Malate dehydrogenase (LOC100799793) in Glycine max

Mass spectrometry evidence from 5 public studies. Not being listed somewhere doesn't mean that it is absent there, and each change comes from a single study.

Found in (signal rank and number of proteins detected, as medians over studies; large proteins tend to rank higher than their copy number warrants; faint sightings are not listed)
  leaf [rank 52 of 1900 (3 studies, 40 to 150)]
  leaf (Glycine max with Tetranychus urticae) [rank 45 of 840 (1 study)]
  radicle [rank 2000 of 3100 (1 study)]
  root [rank 2800 of 5500 (1 study)]